Ixodes ricinus Prokineticin domain-containing protein (A0A147BRC8)

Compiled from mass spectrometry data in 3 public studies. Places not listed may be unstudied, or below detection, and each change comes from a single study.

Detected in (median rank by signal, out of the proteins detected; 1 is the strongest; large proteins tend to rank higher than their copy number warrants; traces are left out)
- eggs  no. 80 of 210 (1 study)
- hemocytes  no. 140 of 220 (1 study)

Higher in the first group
- midgut of adult female Ixodes ricinus ticks; 4 days after detachment vs unfed: quantified only in 4 days after detach (n=3)
- midgut of adult female Ixodes ricinus ticks; 6 days after detachment vs unfed: quantified only in 6 days after detach (n=3)

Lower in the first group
- egg clutches of Ixodes ricinus females; arginine kinase RNAi knockdown vs GFP control RNAi: 2.9× (n=3)